Title: LOC100285733 (Peptide methionine sulfoxide reductase), Zea mays

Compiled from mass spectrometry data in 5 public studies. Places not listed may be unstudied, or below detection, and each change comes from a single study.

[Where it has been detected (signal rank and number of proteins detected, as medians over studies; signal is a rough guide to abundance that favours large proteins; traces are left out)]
leaf (Zea mays with Bipolaris maydis)  no. 220 of 680 (1 study)
leaf  no. 700 of 1500 (3 studies, 280 to 950)

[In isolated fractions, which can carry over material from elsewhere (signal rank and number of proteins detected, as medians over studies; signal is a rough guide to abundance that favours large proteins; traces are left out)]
leaf, depleted of abundant proteins  no. 320 of 2100 (1 study)

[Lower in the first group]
RuBisCO-depleted leaf extracts of maize inbred B73 | drought (10 days) vs well-watered, in inbred B73 | 1.7-fold (n=3)
leaves of popcorn maize seedlings of the osmotic-sensitive inbred line 1877-3 | PEG osmotic stress vs control in sensitive line | 2.1-fold (n=3)